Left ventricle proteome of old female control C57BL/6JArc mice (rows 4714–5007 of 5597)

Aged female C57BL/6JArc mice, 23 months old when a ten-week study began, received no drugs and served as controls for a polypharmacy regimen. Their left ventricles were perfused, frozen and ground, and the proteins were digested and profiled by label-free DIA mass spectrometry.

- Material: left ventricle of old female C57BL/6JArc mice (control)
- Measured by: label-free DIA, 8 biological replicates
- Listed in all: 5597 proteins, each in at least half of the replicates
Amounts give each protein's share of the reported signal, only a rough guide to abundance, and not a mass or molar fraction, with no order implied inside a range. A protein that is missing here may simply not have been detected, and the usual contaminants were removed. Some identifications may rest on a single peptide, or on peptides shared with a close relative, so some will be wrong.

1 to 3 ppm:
Abtb2 (Ankyrin repeat and BTB/POZ domain-containing protein 2) [Q7TQI7]; Acp2 (Lysosomal acid phosphatase) [P24638]; Acsl5 (Long-chain-fatty-acid--CoA ligase 5) [Q8JZR0]; Adam15 (Disintegrin and metalloproteinase domain-containing protein 15) [O88839]; Adgrl2 (Adhesion G protein-coupled receptor L2) [Q8JZZ7]; Agap3 (Arf-GAP with GTPase, ANK repeat and PH domain-containing protein 3) [Q8VHH5]; Ahcyl2 (Putative adenosylhomocysteinase 3) [Q68FL4]; Akap8 (A-kinase anchor protein 8) [Q9DBR0]; Alg9 (Alpha-1,2-mannosyltransferase ALG9) [Q8VDI9]; Alox12 (Polyunsaturated fatty acid lipoxygenase ALOX12) [P39655]; Amy1 (Alpha-amylase 1) [P00687]; Angel2 (Protein angel homolog 2) [Q8K1C0]; Apob (Apolipoprotein B-100) [E9Q414]; Arfgap3 (ADP-ribosylation factor GTPase-activating protein 3) [Q9D8S3]; Arfgef1 (Brefeldin A-inhibited guanine nucleotide-exchange protein 1) [G3X9K3]; Arfrp1 (ADP-ribosylation factor-related protein 1) [Q8BXL7].
Arid1b (AT-rich interactive domain-containing protein 1B) [E9Q4N7]; Asap2 (Arf-GAP with SH3 domain, ANK repeat and PH domain-containing protein 2) [Q7SIG6]; Asb11 (Ankyrin repeat and SOCS box protein 11) [Q9CQ31]; Asb14 (Ankyrin repeat and SOCS box protein 14) [Q8C6Y6]; Atat1 (Alpha-tubulin N-acetyltransferase 1) [Q8K341]; Atp11c (Phospholipid-transporting ATPase 11C) [Q9QZW0]; Auts2 (Autism susceptibility gene 2 protein homolog) [A0A087WPF7]; Aven (Cell death regulator Aven) [Q9D9K3]; Bcas2 (Pre-mRNA-splicing factor SPF27) [Q9D287]; Bnip2 (BCL2/adenovirus E1B 19 kDa protein-interacting protein 2) [O54940]; Bnip3l (BCL2/adenovirus E1B 19 kDa protein-interacting protein 3-like) [Q9Z2F7]; Brd3 (Bromodomain-containing protein 3) [Q8K2F0]; Bri3 (Membrane protein BRI3) [P28662]; Bud31 (Protein BUD31 homolog) [Q6PGH1]; C1s1 (Complement C1s-1 subcomponent) [Q8CG14]; Cant1 (Soluble calcium-activated nucleotidase 1) [Q8VCF1].
Ccdc88c (Protein Daple) [Q6VGS5]; Ccn2 (CCN family member 2) [P29268]; Cd44 (CD44 antigen) [P15379]; Cd99 (CD99 antigen) [Q8VCN6]; Cdc42se2 (CDC42 small effector protein 2) [Q8BGH7]; Cdk11b (Cyclin-dependent kinase 11B) [P24788]; Cdk2 (Cyclin-dependent kinase 2) [P97377]; Cfap20 (Cilia- and flagella-associated protein 20) [Q8BTU1]; Cfdp1 (Craniofacial development protein 1) [O88271]; Cggbp1 (CGG triplet repeat-binding protein 1) [Q8BHG9]; Chm (Rab proteins geranylgeranyltransferase component A 1) [Q9QXG2]; Chrm2 (Muscarinic acetylcholine receptor M2) [Q9ERZ4]; Clec2d (C-type lectin domain family 2 member D) [Q91V08]; Clip2 (CAP-Gly domain-containing linker protein 2) [Q9Z0H8]; Cln5 (Bis(monoacylglycero)phosphate synthase CLN5) [Q3UMW8]; Cnot2 (CCR4-NOT transcription complex subunit 2) [Q8C5L3].
Cnot3 (CCR4-NOT transcription complex subunit 3) [Q8K0V4]; Coa8 (Cytochrome c oxidase assembly factor 8) [Q9CQW7]; Cog1 (Conserved oligomeric Golgi complex subunit 1) [Q9Z160]; Cog3 (Conserved oligomeric Golgi complex subunit 3) [Q8CI04]; Cog8 (Conserved oligomeric Golgi complex subunit 8) [Q9JJA2]; Col14a1 (Collagen alpha-1(XIV) chain) [Q80X19]; Coro2b (Coronin-2B) [Q8BH44]; Cpsf2 (Cleavage and polyadenylation specificity factor subunit 2) [O35218]; Crlf3 (Cytokine receptor-like factor 3) [Q9Z2L7]; Crppa (D-ribitol-5-phosphate cytidylyltransferase) [Q5RJG7]; Cul7 (Cullin-7) [Q8VE73]; Cux1 (Homeobox protein cut-like 1) [P53564]; Cyb5d2 (Neuferricin) [Q5SSH8]; Cyp2b19 (Cytochrome P450 2B19) [O55071]; Cyp51a1 (Lanosterol 14-alpha demethylase) [Q8K0C4]; Dbn1 (Drebrin) [Q9QXS6].
Ddx46 (Probable ATP-dependent RNA helicase DDX46) [Q569Z5]; Derpc (Decreased expression in renal and prostate cancer protein) [P0CG14]; Dgke (Diacylglycerol kinase epsilon) [Q9R1C6]; Dhx36 (ATP-dependent DNA/RNA helicase DHX36) [Q8VHK9]; Dnajc2 (DnaJ homolog subfamily C member 2) [P54103]; Ednra (Endothelin-1 receptor) [Q61614]; Elmo2 (Engulfment and cell motility protein 2) [Q8BHL5]; Eloa (Elongin-A) [Q8CB77]; Elp3 (Elongator complex protein 3) [Q9CZX0]; Elp4 (Elongator complex protein 4) [Q9ER73]; Eps8 (Epidermal growth factor receptor kinase substrate 8) [Q08509]; Erbin (Erbin) [Q80TH2]; Exosc1 (Exosome complex component CSL4) [Q9DAA6]; Exosc10 (Exosome complex component 10) [P56960]; Far1 (Fatty acyl-CoA reductase 1) [Q922J9]; Fbxo4 (F-box only protein 4) [Q8CHQ0].
Fcsk (L-fucose kinase) [Q7TMC8]; Fen1 (Flap endonuclease 1) [P39749]; Fhip1b (FHF complex subunit HOOK-interacting protein 1B) [Q3U2I3]; Fip1l1 (Pre-mRNA 3'-end-processing factor FIP1) [Q9D824]; Fkbp10 (Peptidyl-prolyl cis-trans isomerase FKBP10) [Q61576]; Frmd8 (FERM domain-containing protein 8) [Q3UFK8]; Fto (Alpha-ketoglutarate-dependent dioxygenase FTO) [Q8BGW1]; G6pc3 (Glucose-6-phosphatase 3) [Q6NSQ9]; Gabpa (GA-binding protein alpha chain) [Q00422]; Galc (Galactocerebrosidase) [P54818]; Gamt (Guanidinoacetate N-methyltransferase) [O35969]; Gba2 (Non-lysosomal glucosylceramidase) [Q69ZF3]; Gid8 (Glucose-induced degradation protein 8 homolog) [Q9D7M1]; Gigyf2 (GRB10-interacting GYF protein 2) [Q6Y7W8]; Glmp (Glycosylated lysosomal membrane protein) [Q9JHJ3]; Gm12250 (Interferon-gamma-inducible GTPase 10) [Q0GUM3].
Golt1b (Vesicle transport protein GOT1B) [Q9CR60]; Gramd4 (GRAM domain-containing protein 4) [Q8CB44]; Gtf3c5 (General transcription factor 3C polypeptide 5) [Q8R2T8]; Hbb-bh1 (Hemoglobin subunit beta-H1) [P04444]; Hfe (Hereditary hemochromatosis protein homolog) [P70387]; Hip1r (Huntingtin-interacting protein 1-related protein) [Q9JKY5]; Hspa14 (Heat shock 70 kDa protein 14) [Q99M31]; Ifitm2 (Interferon-induced transmembrane protein 2) [Q99J93]; Igf2bp2 (Insulin-like growth factor 2 mRNA-binding protein 2) [Q5SF07]; Ighv3-6 (Ig heavy chain V region 3-6) [P18531]; Iqsec1 (IQ motif and SEC7 domain-containing protein 1) [Q8R0S2]; Irf2bp2 (Interferon regulatory factor 2-binding protein 2) [E9Q1P8]; Itfg2 (KICSTOR complex protein ITFG2) [Q91WI7]; Itga2b (Integrin alpha-IIb) [Q9QUM0]; Itga9 (Integrin alpha-9) [B8JK39]; Itgb3 (Integrin beta-3) [O54890].
Jpt2 (Jupiter microtubule associated homolog 2) [Q6PGH2]; Kif21a (Kinesin-like protein KIF21A) [Q9QXL2]; Lamtor4 (Ragulator complex protein LAMTOR4) [Q8CF66]; Lcat (Phosphatidylcholine-sterol acyltransferase) [P16301]; Lmod1 (Leiomodin-1) [Q8BVA4]; Lrsam1 (E3 ubiquitin-protein ligase LRSAM1) [Q80ZI6]; Lsmem1 (Leucine-rich single-pass membrane protein 1) [Q3UQS2]; Maea (E3 ubiquitin-protein transferase MAEA) [Q4VC33]; Man2a1 (Alpha-mannosidase 2) [P27046]; Man2b2 (Epididymis-specific alpha-mannosidase) [O54782]; Map4k2 (Mitogen-activated protein kinase kinase kinase kinase 2) [Q61161]; Map4k5 (Mitogen-activated protein kinase kinase kinase kinase 5) [Q8BPM2]; Mapda (N6-Methyl-AMP deaminase) [Q80SY6]; Marchf6 (E3 ubiquitin-protein ligase MARCHF6) [Q6ZQ89]; Masp1 (Mannan-binding lectin serine protease 1) [P98064]; Mast4 (Microtubule-associated serine/threonine-protein kinase 4) [Q811L6].
Mef2d (Myocyte-specific enhancer factor 2D) [Q63943]; Mettl15 (12S rRNA N(4)-cytidine methyltransferase METTL15) [Q9DCL4]; Mettl16 (RNA N(6)-adenosine-methyltransferase METTL16) [Q9CQG2]; Mgme1 (Mitochondrial genome maintenance exonuclease 1) [Q9CXC3]; Mief2 (Mitochondrial dynamics protein MID49) [Q5NCS9]; Mprip (Myosin phosphatase Rho-interacting protein) [P97434]; Mrc2 (C-type mannose receptor 2) [Q64449]; Mtfr1 (Mitochondrial fission regulator 1) [Q99MB2]; Myd88 (Myeloid differentiation primary response protein MyD88) [P22366]; Myo1e (Unconventional myosin-Ie) [E9Q634]; Naaa (N-acylethanolamine-hydrolyzing acid amidase) [Q9D7V9]; Nagpa (N-acetylglucosamine-1-phosphodiester alpha-N-acetylglucosaminidase) [Q8BJ48]; Ndufa4l2 (NADH dehydrogenase [ubiquinone] 1 alpha subcomplex subunit 4-like 2) [Q4FZG9]; Nfkbia (NF-kappa-B inhibitor alpha) [Q9Z1E3]; Nhlrc1 (E3 ubiquitin-protein ligase NHLRC1) [Q8BR37]; Nob1 (RNA-binding protein NOB1) [Q8BW10].
Noct (Nocturnin) [O35710]; Nolc1 (Nucleolar and coiled-body phosphoprotein 1) [E9Q5C9]; Nop2 (28S rRNA (cytosine-C(5))-methyltransferase) [Q922K7]; Nova2 (RNA-binding protein Nova-2) [A0A1W2P872]; Nr2f6 (Nuclear receptor subfamily 2 group F member 6) [P43136]; Nrip2 (Nuclear receptor-interacting protein 2) [Q9JHR9]; Ntn1 (Netrin-1) [O09118]; Nubp1 (Cytosolic Fe-S cluster assembly factor NUBP1) [Q9R060]; Nup160 (Nuclear pore complex protein Nup160) [Q9Z0W3]; Nup58 (Nucleoporin p58/p45) [Q8R332]; Nxf1 (Nuclear RNA export factor 1) [Q99JX7]; Osbpl2 (Oxysterol-binding protein-related protein 2) [Q8BX94]; Oxct2b/Oxct2a (Succinyl-CoA:3-ketoacid coenzyme A transferase 2B, mitochondrial) [Q9ESL0]; P01746 (Ig heavy chain V region 93G7); Pacs2 (Phosphofurin acidic cluster sorting protein 2) [Q3V3Q7]; Pafah1b3 (Platelet-activating factor acetylhydrolase IB subunit alpha1) [Q61205].
Parp10 (Protein mono-ADP-ribosyltransferase PARP10) [Q8CIE4]; Pcmtd2 (Protein-L-isoaspartate O-methyltransferase domain-containing protein 2) [Q8BHD8]; Pcnt (Pericentrin) [P48725]; Pdcd4 (Programmed cell death protein 4) [Q61823]; Pdss1 (All trans-polyprenyl-diphosphate synthase PDSS1) [Q33DR2]; Pelp1 (Proline-, glutamic acid- and leucine-rich protein 1) [Q9DBD5]; Pex1 (Peroxisomal ATPase PEX1) [Q5BL07]; Pex26 (Peroxisome assembly protein 26) [Q8BGI5]; Pip4k2a (Phosphatidylinositol 5-phosphate 4-kinase type-2 alpha) [O70172]; Pip4p1 (Type 1 phosphatidylinositol 4,5-bisphosphate 4-phosphatase) [Q3TWL2]; Pip5k1a (Phosphatidylinositol 4-phosphate 5-kinase type-1 alpha) [P70182]; Pla2g15 (Lysosomal phospholipase A and acyltransferase) [Q8VEB4]; Plgrkt (Plasminogen receptor (KT)) [Q9D3P8]; Plpp6 (Polyisoprenoid diphosphate/phosphate phosphohydrolase PLPP6) [Q9D4F2]; Plrg1 (Pleiotropic regulator 1) [Q922V4]; Plscr1 (Phospholipid scramblase 1) [Q9JJ00].
Poglut3 (Protein O-glucosyltransferase 3) [G5E897]; Ppp1r21 (Protein phosphatase 1 regulatory subunit 21) [Q3TDD9]; Ppp4c (Serine/threonine-protein phosphatase 4 catalytic subunit) [P97470]; Ppt2 (Lysosomal thioesterase PPT2) [O35448]; Prkce (Protein kinase C epsilon type) [P16054]; Proz (Vitamin K-dependent protein Z) [Q9CQW3]; Psmb9 (Proteasome subunit beta type-9) [P28076]; Ptpn6 (Tyrosine-protein phosphatase non-receptor type 6) [P29351]; Ptprg (Receptor-type tyrosine-protein phosphatase gamma) [Q05909]; Pum2 (Pumilio homolog 2) [Q80U58]; Q5EBG8 (Uncharacterized protein C1orf50 homolog); Q8C0X8 (Sperm motility kinase X); Q8R3Y5 (Uncharacterized protein C19orf47 homolog); Q9CWU4 (UPF0690 protein C1orf52 homolog); Rab28 (Ras-related protein Rab-28) [Q99KL7]; Rabep2 (Rab GTPase-binding effector protein 2) [Q91WG2].
Ralgapa1 (Ral GTPase-activating protein subunit alpha-1) [Q6GYP7]; Ranbp9 (Ran-binding protein 9) [P69566]; Rbck1 (RanBP-type and C3HC4-type zinc finger-containing protein 1) [Q9WUB0]; Rbm24 (RNA-binding protein 24) [D3Z4I3]; Rbsn (Rabenosyn-5) [Q80Y56]; Rel (Proto-oncogene c-Rel) [P15307]; Reps1 (RalBP1-associated Eps domain-containing protein 1) [O54916]; Rfesd (Rieske domain-containing protein) [Q8K2P6]; Riok3 (Serine/threonine-protein kinase RIO3) [Q9DBU3]; Rnase4 (Ribonuclease 4) [Q9JJH1]; Rnf207 (RING finger protein 207) [Q3V3A7]; Rnf213 (E3 ubiquitin-protein ligase RNF213) [E9Q555]; Rnf31 (E3 ubiquitin-protein ligase RNF31) [Q924T7]; Rogdi (Protein rogdi homolog) [Q3TDK6]; Rpap1 (RNA polymerase II-associated protein 1) [Q80TE0]; Rtf1 (RNA polymerase-associated protein RTF1 homolog) [A2AQ19].
S100a8 (Protein S100-A8) [P27005]; Saa4 (Serum amyloid A-4 protein) [P31532]; Safb2 (Scaffold attachment factor B2) [Q80YR5]; Saysd1 (SAYSvFN domain-containing protein 1) [Q8K190]; Sbf2 (Myotubularin-related protein 13) [E9PXF8]; Scaf8 (SR-related and CTD-associated factor 8) [Q6DID3]; Selenom (Selenoprotein M) [Q8VHC3]; Selenop (Selenoprotein P) [P70274]; Serinc1 (Serine incorporator 1) [Q9QZI8]; Serpine2 (Glia-derived nexin) [Q07235]; Sesn1 (Sestrin-1) [P58006]; Setd6 (N-lysine methyltransferase SETD6) [Q9CWY3]; Sf3b4 (Splicing factor 3B subunit 4) [Q8QZY9]; Sft2d3 (Vesicle transport protein SFT2C) [Q9CSV6]; Sfxn4 (Sideroflexin-4) [Q925N1]; Sgpp1 (Sphingosine-1-phosphate phosphatase 1) [Q9JI99].
She (SH2 domain-containing adapter protein E) [Q8BSD5]; Shoc2 (Leucine-rich repeat protein SHOC-2) [O88520]; Sike1 (Suppressor of IKBKE 1) [Q9CPR7]; Slc25a44 (Solute carrier family 25 member 44) [Q8BGF9]; Slc26a6 (Solute carrier family 26 member 6) [Q8CIW6]; Slc30a7 (Zinc transporter 7) [Q9JKN1]; Slc6a2 (Sodium-dependent noradrenaline transporter) [O55192]; Slco3a1 (Solute carrier organic anion transporter family member 3A1) [Q8R3L5]; Smad1 (Mothers against decapentaplegic homolog 1) [P70340]; Smarcd3 (SWI/SNF-related matrix-associated actin-dependent regulator of chromatin subfamily D member 3) [Q6P9Z1]; Smndc1 (Survival of motor neuron-related-splicing factor 30) [Q8BGT7]; Smug1 (Single-strand selective monofunctional uracil DNA glycosylase) [Q6P5C5]; Snap91 (Clathrin coat assembly protein AP180) [Q61548]; Sppl2a (Signal peptide peptidase-like 2A) [Q9JJF9]; Spryd7 (SPRY domain-containing protein 7) [Q3TFQ1]; Srpk1 (SRSF protein kinase 1) [O70551].
Stag1 (Cohesin subunit SA-1) [Q9D3E6]; Stambp (STAM-binding protein) [Q9CQ26]; Stk25 (Serine/threonine-protein kinase 25) [Q9Z2W1]; Strip1 (Striatin-interacting protein 1) [Q8C079]; Stx2 (Syntaxin-2) [Q00262]; Stxbp5 (Syntaxin-binding protein 5) [Q8K400]; Sumf2 (Inactive C-alpha-formylglycine-generating enzyme 2) [Q8BPG6]; Svip (Small VCP/p97-interacting protein) [Q3UZP4]; Syn2 (Synapsin-2) [Q64332]; Synrg (Synergin gamma) [Q5SV85]; Syt1 (Synaptotagmin-1) [P46096]; Sytl5 (Synaptotagmin-like protein 5) [Q80T23]; Szrd1 (SUZ RNA-binding domain-containing) [Q6NXN1]; Taf7 (Transcription initiation factor TFIID subunit 7) [Q9R1C0]; Taok3 (Serine/threonine-protein kinase TAO3) [Q8BYC6]; Tax1bp1 (Tax1-binding protein 1 homolog) [Q3UKC1].
Tbc1d13 (TBC1 domain family member 13) [Q8R3D1]; Tdrd3 (Tudor domain-containing protein 3) [Q91W18]; Tdrkh (Tudor and KH domain-containing protein) [Q80VL1]; Tfip11 (Tuftelin-interacting protein 11) [Q9ERA6]; Tmem214 (Transmembrane protein 214) [Q8BM55]; Tmem254 (Transmembrane protein 254) [P0DN89]; Tnrc6b (Trinucleotide repeat-containing gene 6B protein) [Q8BKI2]; Tns3 (Tensin-3) [Q5SSZ5]; Tp53bp1 (TP53-binding protein 1) [P70399]; Tradd (Tumor necrosis factor receptor type 1-associated DEATH domain protein) [Q3U0V2]; Trappc13 (Trafficking protein particle complex subunit 13) [Q3TIR1]; Tspan3 (Tetraspanin-3) [Q9QY33]; Tssc4 (U5 small nuclear ribonucleoprotein TSSC4) [Q9JHE7]; Tti2 (TELO2-interacting protein 2) [Q8BGV4]; Tubb2b (Tubulin beta-2B chain) [Q9CWF2]; Ube2d2b (Ubiquitin-conjugating enzyme E2 D2B) [Q6ZWY6].
Ubxn2a (UBX domain-containing protein 2A) [Q99KJ0]; Ulk3 (Serine/threonine-protein kinase ULK3) [Q3U3Q1]; Usp25 (Ubiquitin carboxyl-terminal hydrolase 25) [P57080]; Usp39 (Ubiquitin carboxyl-terminal hydrolase 39) [Q3TIX9]; Uxt (Protein UXT) [Q9WTZ0]; Vps26c (Vacuolar protein sorting-associated protein 26C) [O35075]; Vps51 (Vacuolar protein sorting-associated protein 51 homolog) [Q3UVL4]; Washc1 (WASH complex subunit 1) [Q8VDD8]; Wdr12 (Ribosome biogenesis protein WDR12) [Q9JJA4]; Wdr44 (WD repeat-containing protein 44) [Q6NVE8]; Wdr91 (WD repeat-containing protein 91) [Q7TMQ7]; Ybx2 (Y-box-binding protein 2) [Q9Z2C8]; Ypel5 (Protein yippee-like 5) [P62700]; Zbtb20 (Zinc finger and BTB domain-containing protein 20) [Q8K0L9]; Zc3hc1 (Zinc finger C3HC-type protein 1) [Q80YV2]; Zdhhc17 (Palmitoyltransferase ZDHHC17) [Q80TN5].
Zfand2b (AN1-type zinc finger protein 2B) [Q91X58]; Znf330 (Zinc finger protein 330) [Q922H9]; Znf706 (Zinc finger protein 706) [Q9D115]; Zng1 (Zinc-regulated GTPase metalloprotein activator 1) [Q8VEH6]; Zyg11b (Protein zyg-11 homolog B) [Q3UFS0]; Zzef1 (Zinc finger ZZ-type and EF-hand domain-containing protein 1) [Q5SSH7].